## MRPL49 Large ribosomal subunit protein mL49, Bos taurus

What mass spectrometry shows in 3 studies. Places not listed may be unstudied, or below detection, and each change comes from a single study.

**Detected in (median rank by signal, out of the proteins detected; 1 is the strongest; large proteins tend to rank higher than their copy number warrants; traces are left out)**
• granulosa cells; rank 2500 of 4100 (1 study)
• kidney; rank 3100 of 5200 (1 study)

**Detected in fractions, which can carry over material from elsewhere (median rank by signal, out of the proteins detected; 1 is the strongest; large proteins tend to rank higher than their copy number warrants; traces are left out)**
• heart, mitochondria; rank 490 of 3500 (1 study)